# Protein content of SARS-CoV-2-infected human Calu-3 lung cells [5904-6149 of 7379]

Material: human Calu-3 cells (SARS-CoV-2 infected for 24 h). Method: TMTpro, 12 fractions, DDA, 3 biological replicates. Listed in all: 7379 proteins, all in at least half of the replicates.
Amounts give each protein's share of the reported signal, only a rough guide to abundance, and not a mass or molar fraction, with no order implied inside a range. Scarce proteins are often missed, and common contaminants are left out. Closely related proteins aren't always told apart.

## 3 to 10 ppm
{"gene": "ADCY6", "protein id": "O43306", "description": "Adenylate cyclase type 6"}
{"gene": "AKR1C2", "protein id": "P52895", "description": "Aldo-keto reductase family 1 member C2"}
{"gene": "AMDHD2", "protein id": "Q9Y303", "description": "N-acetylglucosamine-6-phosphate deacetylase"}
{"gene": "AP3M2", "protein id": "P53677", "description": "AP-3 complex subunit mu-2"}
{"gene": "APOL1", "protein id": "O14791", "description": "Apolipoprotein L1"}
{"gene": "ARHGEF17", "protein id": "Q96PE2", "description": "Rho guanine nucleotide exchange factor 17"}
{"gene": "ASXL1", "protein id": "Q8IXJ9", "description": "Polycomb group protein ASXL1"}
{"gene": "ATG13", "protein id": "O75143", "description": "Autophagy-related protein 13"}
{"gene": "ATG7", "protein id": "O95352", "description": "Ubiquitin-like modifier-activating enzyme ATG7"}
{"gene": "ATP4A", "protein id": "P20648", "description": "Potassium-transporting ATPase alpha chain 1"}
{"gene": "B3GNT3", "protein id": "Q9Y2A9", "description": "N-acetyllactosaminide beta-1,3-N-acetylglucosaminyltransferase 3"}
{"gene": "B4GALT3", "protein id": "O60512", "description": "Beta-1,4-galactosyltransferase 3"}
{"gene": "BACC1", "protein id": "Q8IXM2", "description": "BPTF-associated chromatin complex component 1"}
{"gene": "BACH1", "protein id": "O14867", "description": "Transcription regulator protein BACH1"}
{"gene": "BAP1", "protein id": "Q92560", "description": "Ubiquitin carboxyl-terminal hydrolase BAP1"}
{"gene": "BCO2", "protein id": "Q9BYV7", "description": "Carotenoid-cleaving dioxygenase, mitochondrial"}
{"gene": "BORCS5", "protein id": "Q969J3", "description": "BLOC-1-related complex subunit 5"}
{"gene": "BSCL2", "protein id": "Q96G97", "description": "Seipin"}
{"gene": "C2CD2L", "protein id": "O14523", "description": "Phospholipid transfer protein C2CD2L"}
{"gene": "CA13", "protein id": "Q8N1Q1", "description": "Carbonic anhydrase 13"}
{"gene": "CCDC167", "protein id": "Q9P0B6", "description": "Coiled-coil domain-containing protein 167"}
{"gene": "CD40", "protein id": "P25942", "description": "Tumor necrosis factor receptor superfamily member 5"}
{"gene": "CDCA5", "protein id": "Q96FF9", "description": "Sororin"}
{"gene": "CEP76", "protein id": "Q8TAP6", "description": "Centrosomal protein of 76 kDa"}
{"gene": "CLN3", "protein id": "Q13286", "description": "Battenin"}
{"gene": "COMMD6", "protein id": "Q7Z4G1", "description": "COMM domain-containing protein 6"}
{"gene": "CORO1A", "protein id": "P31146", "description": "Coronin-1A"}
{"gene": "CPM", "protein id": "P14384", "description": "Carboxypeptidase M"}
{"gene": "CPNE4", "protein id": "Q96A23", "description": "Copine-4"}
{"gene": "CYFIP2", "protein id": "Q96F07", "description": "Cytoplasmic FMR1-interacting protein 2"}
{"gene": "CYSTM1", "protein id": "Q9H1C7", "description": "Cysteine-rich and transmembrane domain-containing protein 1"}
{"gene": "DCAKD", "protein id": "Q8WVC6", "description": "Dephospho-CoA kinase domain-containing protein"}
{"gene": "DCUN1D3", "protein id": "Q8IWE4", "description": "DCN1-like protein 3"}
{"gene": "DENND2D", "protein id": "Q9H6A0", "description": "DENN domain-containing protein 2D"}
{"gene": "DENND4A", "protein id": "Q7Z401", "description": "C-myc promoter-binding protein"}
{"gene": "DGKE", "protein id": "P52429", "description": "Diacylglycerol kinase epsilon"}
{"gene": "DIP2A", "protein id": "Q14689", "description": "Disco-interacting protein 2 homolog A"}
{"gene": "DOLPP1", "protein id": "Q86YN1", "description": "Dolichyldiphosphatase 1"}
{"gene": "EEF2K", "protein id": "O00418", "description": "Eukaryotic elongation factor 2 kinase"}
{"gene": "ELP6", "protein id": "Q0PNE2", "description": "Elongator complex protein 6"}
{"gene": "EPB41L3", "protein id": "Q9Y2J2", "description": "Band 4.1-like protein 3"}
{"gene": "EPHX2", "protein id": "P34913", "description": "Bifunctional epoxide hydrolase 2"}
{"gene": "FAM241A", "protein id": "Q8N8J7", "description": "Uncharacterized protein FAM241A"}
{"gene": "FAM83G", "protein id": "A6ND36", "description": "Protein FAM83G"}
{"gene": "FIGNL1", "protein id": "Q6PIW4", "description": "Fidgetin-like protein 1"}
{"gene": "FLYWCH2", "protein id": "Q96CP2", "description": "FLYWCH family member 2"}
{"gene": "GDPD3", "protein id": "Q7L5L3", "description": "Lysophospholipase D GDPD3"}
{"gene": "GNAZ", "protein id": "P19086", "description": "Guanine nucleotide-binding protein G(z) subunit alpha"}
{"gene": "GSDMB", "protein id": "Q8TAX9", "description": "Gasdermin-B"}
{"gene": "HACL1", "protein id": "Q9UJ83", "description": "2-hydroxyacyl-CoA lyase 1"}
{"gene": "HAUS1", "protein id": "Q96CS2", "description": "HAUS augmin-like complex subunit 1"}
{"gene": "HDAC6", "protein id": "Q9UBN7", "description": "Protein deacetylase HDAC6"}
{"gene": "HECTD4", "protein id": "Q9Y4D8", "description": "Probable E3 ubiquitin-protein ligase HECTD4"}
{"gene": "HLA-H", "protein id": "P01893", "description": "Putative HLA class I histocompatibility antigen, alpha chain H"}
{"gene": "HLCS", "protein id": "P50747", "description": "Biotin--protein ligase"}
{"gene": "HMG20B", "protein id": "Q9P0W2", "description": "SWI/SNF-related matrix-associated actin-dependent regulator of chromatin subfamily E member 1-related"}
{"gene": "IGFBP2", "protein id": "P18065", "description": "Insulin-like growth factor-binding protein 2"}
{"gene": "INTS15", "protein id": "Q96N11", "description": "Integrator complex subunit 15"}
{"gene": "KALRN", "protein id": "O60229", "description": "Kalirin"}
{"gene": "KATNB1", "protein id": "Q9BVA0", "description": "Katanin p80 WD40 repeat-containing subunit B1"}
{"gene": "KDM3A", "protein id": "Q9Y4C1", "description": "Lysine-specific demethylase 3A"}
{"gene": "KEAP1", "protein id": "Q14145", "description": "Kelch-like ECH-associated protein 1"}
{"gene": "KIF1C", "protein id": "O43896", "description": "Kinesin-like protein KIF1C"}
{"gene": "KIRREL1", "protein id": "Q96J84", "description": "Kin of IRRE-like protein 1"}
{"gene": "KLF16", "protein id": "Q9BXK1", "description": "Krueppel-like factor 16"}
{"gene": "KLHL22", "protein id": "Q53GT1", "description": "Kelch-like protein 22"}
{"gene": "KMT2C", "protein id": "Q8NEZ4", "description": "Histone-lysine N-methyltransferase 2C"}
{"gene": "LENG1", "protein id": "Q96BZ8", "description": "Leukocyte receptor cluster member 1"}
{"gene": "LRIG3", "protein id": "Q6UXM1", "description": "Leucine-rich repeats and immunoglobulin-like domains protein 3"}
{"gene": "LYRM1", "protein id": "O43325", "description": "LYR motif-containing protein 1"}
{"gene": "MAN2A2", "protein id": "P49641", "description": "Alpha-mannosidase 2x"}
{"gene": "MAP4K3", "protein id": "Q8IVH8", "description": "Mitogen-activated protein kinase kinase kinase kinase 3"}
{"gene": "MAP7D3", "protein id": "Q8IWC1", "description": "MAP7 domain-containing protein 3"}
{"gene": "MED26", "protein id": "O95402", "description": "Mediator of RNA polymerase II transcription subunit 26"}
{"gene": "METAP1D", "protein id": "Q6UB28", "description": "Methionine aminopeptidase 1D, mitochondrial"}
{"gene": "MIS18BP1", "protein id": "Q6P0N0", "description": "Mis18-binding protein 1"}
{"gene": "MKLN1", "protein id": "Q9UL63", "description": "Muskelin"}
{"gene": "MLLT6", "protein id": "P55198", "description": "Protein AF-17"}
{"gene": "MORC3", "protein id": "Q14149", "description": "MORC family CW-type zinc finger protein 3"}
{"gene": "MPDU1", "protein id": "O75352", "description": "Mannose-P-dolichol utilization defect 1 protein"}
{"gene": "MTRES1", "protein id": "Q9P0P8", "description": "Mitochondrial transcription rescue factor 1"}
{"gene": "MTRF1", "protein id": "O75570", "description": "Peptide chain release factor 1, mitochondrial"}
{"gene": "MTUS1", "protein id": "Q9ULD2", "description": "Microtubule-associated tumor suppressor 1"}
{"gene": "NDRG1", "protein id": "Q92597", "description": "Protein NDRG1"}
{"gene": "NMNAT1", "protein id": "Q9HAN9", "description": "Nicotinamide/nicotinic acid mononucleotide adenylyltransferase 1"}
{"gene": "NPRL3", "protein id": "Q12980", "description": "GATOR1 complex protein NPRL3"}
{"gene": "NQO2", "protein id": "P16083", "description": "Ribosyldihydronicotinamide dehydrogenase [quinone]"}
{"gene": "NR2C2AP", "protein id": "Q86WQ0", "description": "Nuclear receptor 2C2-associated protein"}
{"gene": "NSMCE2", "protein id": "Q96MF7", "description": "E3 SUMO-protein ligase NSE2"}
{"gene": "NT5C3B", "protein id": "Q969T7", "description": "7-methylguanosine phosphate-specific 5'-nucleotidase"}
{"gene": "ORC1", "protein id": "Q13415", "description": "Origin recognition complex subunit 1"}
{"gene": "OSGEPL1", "protein id": "Q9H4B0", "description": "tRNA N6-adenosine threonylcarbamoyltransferase, mitochondrial"}
{"gene": "OSTM1", "protein id": "Q86WC4", "description": "Osteopetrosis-associated transmembrane protein 1"}
{"gene": "PANK3", "protein id": "Q9H999", "description": "Pantothenate kinase 3"}
{"gene": "PAPOLG", "protein id": "Q9BWT3", "description": "Poly(A) polymerase gamma"}
{"gene": "PARP2", "protein id": "Q9UGN5", "description": "Poly [ADP-ribose] polymerase 2"}
{"gene": "PDCD7", "protein id": "Q8N8D1", "description": "Programmed cell death protein 7"}
{"gene": "PDE4D", "protein id": "Q08499", "description": "3',5'-cyclic-AMP phosphodiesterase 4D"}
{"gene": "PDGFRA", "protein id": "P16234", "description": "Platelet-derived growth factor receptor alpha"}
{"gene": "PDLIM2", "protein id": "Q96JY6", "description": "PDZ and LIM domain protein 2"}
{"gene": "PEX19", "protein id": "P40855", "description": "Peroxisomal biogenesis factor 19"}
{"gene": "PFKFB4", "protein id": "Q16877", "description": "6-phosphofructo-2-kinase/fructose-2,6-bisphosphatase 4"}
{"gene": "PGGT1B", "protein id": "P53609", "description": "Geranylgeranyl transferase type-1 subunit beta"}
{"gene": "PHF2", "protein id": "O75151", "description": "Lysine-specific demethylase PHF2"}
{"gene": "PHF20L1", "protein id": "A8MW92", "description": "PHD finger protein 20-like protein 1"}
{"gene": "PIGH", "protein id": "Q14442", "description": "Phosphatidylinositol N-acetylglucosaminyltransferase subunit H"}
{"gene": "PIKFYVE", "protein id": "Q9Y2I7", "description": "1-phosphatidylinositol 3-phosphate 5-kinase"}
{"gene": "PITX1", "protein id": "P78337", "description": "Pituitary homeobox 1"}
{"gene": "PLEKHM2", "protein id": "Q8IWE5", "description": "Pleckstrin homology domain-containing family M member 2"}
{"gene": "PLPP1", "protein id": "O14494", "description": "Phospholipid phosphatase 1"}
{"gene": "PLXNB1", "protein id": "O43157", "description": "Plexin-B1"}
{"gene": "POLR3E", "protein id": "Q9NVU0", "description": "DNA-directed RNA polymerase III subunit RPC5"}
{"gene": "PRKCZ", "protein id": "Q05513", "description": "Protein kinase C zeta type"}
{"gene": "PRKD3", "protein id": "O94806", "description": "Serine/threonine-protein kinase D3"}
{"gene": "RAD54B", "protein id": "Q9Y620", "description": "DNA repair and recombination protein RAD54B"}
{"gene": "RALGAPA1", "protein id": "Q6GYQ0", "description": "Ral GTPase-activating protein subunit alpha-1"}
{"gene": "RASSF7", "protein id": "Q02833", "description": "Ras association domain-containing protein 7"}
{"gene": "RCE1", "protein id": "Q9Y256", "description": "CAAX prenyl protease 2"}
{"gene": "RERE", "protein id": "Q9P2R6", "description": "Arginine-glutamic acid dipeptide repeats protein"}
{"gene": "RGPD5", "protein id": "Q99666", "description": "RANBP2-like and GRIP domain-containing protein 5/6"}
{"gene": "RGS3", "protein id": "P49796", "description": "Regulator of G-protein signaling 3"}
{"gene": "RHOBTB3", "protein id": "O94955", "description": "Rho-related BTB domain-containing protein 3"}
{"gene": "RNF121", "protein id": "Q9H920", "description": "E3 ubiquitin ligase RNF121"}
{"gene": "RNF123", "protein id": "Q5XPI4", "description": "E3 ubiquitin-protein ligase RNF123"}
{"gene": "RSRC1", "protein id": "Q96IZ7", "description": "Serine/Arginine-related protein 53"}
{"gene": "SDK1", "protein id": "Q7Z5N4", "description": "Protein sidekick-1"}
{"gene": "SENP7", "protein id": "Q9BQF6", "description": "Sentrin-specific protease 7"}
{"gene": "SGTB", "protein id": "Q96EQ0", "description": "Small glutamine-rich tetratricopeptide repeat-containing protein beta"}
{"gene": "SIN3B", "protein id": "O75182", "description": "Paired amphipathic helix protein Sin3b"}
{"gene": "SLC27A3", "protein id": "Q5K4L6", "description": "Long-chain fatty acid transport protein 3"}
{"gene": "SLC43A3", "protein id": "Q8NBI5", "description": "Equilibrative nucleobase transporter 1"}
{"gene": "SLC49A4", "protein id": "Q96SL1", "description": "Solute carrier family 49 member 4"}
{"gene": "SLC5A3", "protein id": "P53794", "description": "Sodium/myo-inositol cotransporter"}
{"gene": "SMPD2", "protein id": "O60906", "description": "Sphingomyelin phosphodiesterase 2"}
{"gene": "SMYD3", "protein id": "Q9H7B4", "description": "Histone-lysine N-methyltransferase SMYD3"}
{"gene": "SPINDOC", "protein id": "Q9BUA3", "description": "Spindlin interactor and repressor of chromatin-binding protein"}
{"gene": "STX10", "protein id": "O60499", "description": "Syntaxin-10"}
{"gene": "SYTL4", "protein id": "Q96C24", "description": "Synaptotagmin-like protein 4"}
{"gene": "TADA3", "protein id": "O75528", "description": "Transcriptional adapter 3"}
{"gene": "TAF1C", "protein id": "Q15572", "description": "TATA box-binding protein-associated factor RNA polymerase I subunit C"}
{"gene": "TANK", "protein id": "Q92844", "description": "TRAF family member-associated NF-kappa-B activator"}
{"gene": "TCIRG1", "protein id": "Q13488", "description": "V-type proton ATPase 116 kDa subunit a 3"}
{"gene": "TFPI2", "protein id": "P48307", "description": "Tissue factor pathway inhibitor 2"}
{"gene": "TGFBR1", "protein id": "P36897", "description": "TGF-beta receptor type-1"}
{"gene": "THEM4", "protein id": "Q5T1C6", "description": "Acyl-coenzyme A thioesterase THEM4"}
{"gene": "TIMP2", "protein id": "P16035", "description": "Metalloproteinase inhibitor 2"}
{"gene": "TIPIN", "protein id": "Q9BVW5", "description": "TIMELESS-interacting protein"}
{"gene": "TLE1", "protein id": "Q04724", "description": "Transducin-like enhancer protein 1"}
{"gene": "TMEM164", "protein id": "Q5U3C3", "description": "Transmembrane protein 164"}
{"gene": "TMEM168", "protein id": "Q9H0V1", "description": "Transmembrane protein 168"}
{"gene": "TMEM185B", "protein id": "Q9H7F4", "description": "Transmembrane protein 185B"}
{"gene": "TNFAIP8", "protein id": "O95379", "description": "Tumor necrosis factor alpha-induced protein 8"}
{"gene": "TNFRSF11A", "protein id": "Q9Y6Q6", "description": "Tumor necrosis factor receptor superfamily member 11A"}
{"gene": "TNFRSF12A", "protein id": "Q9NP84", "description": "Tumor necrosis factor receptor superfamily member 12A"}
{"gene": "TRABD", "protein id": "Q9H4I3", "description": "TraB domain-containing protein"}
{"gene": "TRAF7", "protein id": "Q6Q0C0", "description": "E3 ubiquitin-protein ligase TRAF7"}
{"gene": "TRIT1", "protein id": "Q9H3H1", "description": "tRNA dimethylallyltransferase"}
{"gene": "TRMT61B", "protein id": "Q9BVS5", "description": "tRNA (adenine(58)-N(1))-methyltransferase, mitochondrial"}
{"gene": "TRPM4", "protein id": "Q8TD43", "description": "Transient receptor potential cation channel subfamily M member 4"}
{"gene": "TRPM7", "protein id": "Q96QT4", "description": "Transient receptor potential cation channel subfamily M member 7"}
{"gene": "TRUB2", "protein id": "O95900", "description": "Pseudouridylate synthase TRUB2, mitochondrial"}
{"gene": "TSEN34", "protein id": "Q9BSV6", "description": "tRNA-splicing endonuclease subunit Sen34"}
{"gene": "TSPAN4", "protein id": "O14817", "description": "Tetraspanin-4"}
{"gene": "TTC33", "protein id": "Q6PID6", "description": "Tetratricopeptide repeat protein 33"}
{"gene": "TTC7B", "protein id": "Q86TV6", "description": "Tetratricopeptide repeat protein 7B"}
{"gene": "TUBGCP4", "protein id": "Q9UGJ1", "description": "Gamma-tubulin complex component 4"}
{"gene": "TUSC2", "protein id": "O75896", "description": "Tumor suppressor candidate 2"}
{"gene": "TWNK", "protein id": "Q96RR1", "description": "Twinkle mtDNA helicase"}
{"gene": "UBE2G1", "protein id": "P62253", "description": "Ubiquitin-conjugating enzyme E2 G1"}
{"gene": "UCK1", "protein id": "Q9HA47", "description": "Uridine-cytidine kinase 1"}
{"gene": "VPS13A", "protein id": "Q96RL7", "description": "Intermembrane lipid transfer protein VPS13A"}
{"gene": "VSIR", "protein id": "Q9H7M9", "description": "V-type immunoglobulin domain-containing suppressor of T-cell activation"}
{"gene": "WIPI2", "protein id": "Q9Y4P8", "description": "WD repeat domain phosphoinositide-interacting protein 2"}
{"gene": "WRN", "protein id": "Q14191", "description": "Bifunctional 3'-5' exonuclease/ATP-dependent helicase WRN"}
{"gene": "XPR1", "protein id": "Q9UBH6", "description": "Solute carrier family 53 member 1"}
{"gene": "YBX2", "protein id": "Q9Y2T7", "description": "Y-box-binding protein 2"}
{"gene": "ZDHHC18", "protein id": "Q9NUE0", "description": "Palmitoyltransferase ZDHHC18"}
{"gene": "ZFAND2B", "protein id": "Q8WV99", "description": "AN1-type zinc finger protein 2B"}
{"gene": "ZNF330", "protein id": "Q9Y3S2", "description": "Zinc finger protein 330"}
{"gene": "ZNF664", "protein id": "Q8N3J9", "description": "Zinc finger protein 664"}

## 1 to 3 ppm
{"symbol": "ABCC11", "accession": "Q96J66", "name": "ATP-binding cassette sub-family C member 11"}
{"symbol": "ABCC3", "accession": "O15438", "name": "ATP-binding cassette sub-family C member 3"}
{"symbol": "ABRACL", "accession": "Q9P1F3", "name": "Costars family protein ABRACL"}
{"symbol": "AGGF1", "accession": "Q8N302", "name": "Angiogenic factor with G patch and FHA domains 1"}
{"symbol": "ANPEP", "accession": "P15144", "name": "Aminopeptidase N"}
{"symbol": "B4GALT5", "accession": "O43286", "name": "Beta-1,4-galactosyltransferase 5"}
{"symbol": "CCDC120", "accession": "Q96HB5", "name": "Coiled-coil domain-containing protein 120"}
{"symbol": "CNST", "accession": "Q6PJW8", "name": "Consortin"}
{"symbol": "CYP2J2", "accession": "P51589", "name": "Cytochrome P450 2J2"}
{"symbol": "DAB2IP", "accession": "Q5VWQ8", "name": "Disabled homolog 2-interacting protein"}
{"symbol": "EBAG9", "accession": "O00559", "name": "Receptor-binding cancer antigen expressed on SiSo cells"}
{"symbol": "EFCAB14", "accession": "O75071", "name": "EF-hand calcium-binding domain-containing protein 14"}
{"symbol": "FAM76A", "accession": "Q8TAV0", "name": "Protein FAM76A"}
{"symbol": "FAM83F", "accession": "Q8NEG4", "name": "Protein FAM83F"}
{"symbol": "FANCA", "accession": "O15360", "name": "Fanconi anemia group A protein"}
{"symbol": "FAS", "accession": "P25445", "name": "Tumor necrosis factor receptor superfamily member 6"}
{"symbol": "FBLIM1", "accession": "Q8WUP2", "name": "Filamin-binding LIM protein 1"}
{"symbol": "FBXO6", "accession": "Q9NRD1", "name": "F-box only protein 6"}
{"symbol": "FRAS1", "accession": "Q86XX4", "name": "Extracellular matrix organizing protein FRAS1"}
{"symbol": "GEMIN2", "accession": "O14893", "name": "Gem-associated protein 2"}
{"symbol": "GNA14", "accession": "O95837", "name": "Guanine nucleotide-binding protein subunit alpha-14"}
{"symbol": "GPAT3", "accession": "Q53EU6", "name": "Glycerol-3-phosphate acyltransferase 3"}
{"symbol": "IKBKG", "accession": "Q9Y6K9", "name": "NF-kappa-B essential modulator"}
{"symbol": "IL17RA", "accession": "Q96F46", "name": "Interleukin-17 receptor A"}
{"symbol": "ITGB1BP1", "accession": "O14713", "name": "Integrin beta-1-binding protein 1"}
{"symbol": "ITPRIPL2", "accession": "Q3MIP1", "name": "Inositol 1,4,5-trisphosphate receptor-interacting protein-like 2"}
{"symbol": "IVNS1ABP", "accession": "Q9Y6Y0", "name": "Influenza virus NS1A-binding protein"}
{"symbol": "JADE2", "accession": "Q9NQC1", "name": "E3 ubiquitin-protein ligase Jade-2"}
{"symbol": "JUN", "accession": "P05412", "name": "Transcription factor Jun"}
{"symbol": "KANK2", "accession": "Q63ZY3", "name": "KN motif and ankyrin repeat domain-containing protein 2"}
{"symbol": "KCNK5", "accession": "O95279", "name": "Potassium channel subfamily K member 5"}
{"symbol": "KDELR3", "accession": "O43731", "name": "ER lumen protein-retaining receptor 3"}
{"symbol": "LIG4", "accession": "P49917", "name": "DNA ligase 4"}
{"symbol": "LIN54", "accession": "Q6MZP7", "name": "Protein lin-54 homolog"}
{"symbol": "LYSMD3", "accession": "Q7Z3D4", "name": "LysM and putative peptidoglycan-binding domain-containing protein 3"}
{"symbol": "METTL17", "accession": "Q9H7H0", "name": "Ribosome assembly protein METTL17, mitochondrial"}
{"symbol": "MOCOS", "accession": "Q96EN8", "name": "Molybdenum cofactor sulfurase"}
{"symbol": "NAXD", "accession": "Q8IW45", "name": "ATP-dependent (S)-NAD(P)H-hydrate dehydratase"}
{"symbol": "NGLY1", "accession": "Q96IV0", "name": "Peptide-N(4)-(N-acetyl-beta-glucosaminyl)asparagine amidase"}
{"symbol": "NME6", "accession": "O75414", "name": "Nucleoside diphosphate kinase 6"}
{"symbol": "NR2C2", "accession": "P49116", "name": "Nuclear receptor subfamily 2 group C member 2"}
{"symbol": "R3HDM1", "accession": "Q15032", "name": "R3H domain-containing protein 1"}
{"symbol": "R3HDM4", "accession": "Q96D70", "name": "R3H domain-containing protein 4"}
{"symbol": "RAB19", "accession": "A4D1S5", "name": "Ras-related protein Rab-19"}
{"symbol": "RAB30", "accession": "Q15771", "name": "Ras-related protein Rab-30"}
{"symbol": "RBCK1", "accession": "Q9BYM8", "name": "RanBP-type and C3HC4-type zinc finger-containing protein 1"}
{"symbol": "RGS19", "accession": "P49795", "name": "Regulator of G-protein signaling 19"}
{"symbol": "RPS6KA5", "accession": "O75582", "name": "Ribosomal protein S6 kinase alpha-5"}
{"symbol": "SERPING1", "accession": "P05155", "name": "Plasma protease C1 inhibitor"}
{"symbol": "SIRT3", "accession": "Q9NTG7", "name": "NAD-dependent protein deacetylase sirtuin-3, mitochondrial"}
{"symbol": "SLC25A26", "accession": "Q70HW3", "name": "Mitochondrial S-adenosylmethionine carrier protein"}
{"symbol": "SPTLC3", "accession": "Q9NUV7", "name": "Serine palmitoyltransferase 3"}
{"symbol": "TAMM41", "accession": "Q96BW9", "name": "Phosphatidate cytidylyltransferase, mitochondrial"}
{"symbol": "TCF3", "accession": "P15923", "name": "Transcription factor E2-alpha"}
{"symbol": "TCF7L2", "accession": "Q9NQB0", "name": "Transcription factor 7-like 2"}
{"symbol": "TMEM161A", "accession": "Q9NX61", "name": "Transmembrane protein 161A"}
{"symbol": "TMEM260", "accession": "Q9NX78", "name": "Protein O-mannosyl-transferase TMEM260"}
{"symbol": "TXNDC16", "accession": "Q9P2K2", "name": "Thioredoxin domain-containing protein 16"}
{"symbol": "TYRO3", "accession": "Q06418", "name": "Tyrosine-protein kinase receptor TYRO3"}
{"symbol": "UBIAD1", "accession": "Q9Y5Z9", "name": "UbiA prenyltransferase domain-containing protein 1"}
{"symbol": "UBN2", "accession": "Q6ZU65", "name": "Ubinuclein-2"}
{"symbol": "UBR3", "accession": "Q6ZT12", "name": "E3 ubiquitin-protein ligase UBR3"}
{"symbol": "URGCP", "accession": "Q8TCY9", "name": "Up-regulator of cell proliferation"}
{"symbol": "WDR20", "accession": "Q8TBZ3", "name": "WD repeat-containing protein 20"}
{"symbol": "ZHX2", "accession": "Q9Y6X8", "name": "Zinc fingers and homeoboxes protein 2"}
{"symbol": "ZNF593", "accession": "O00488", "name": "Zinc finger protein 593"}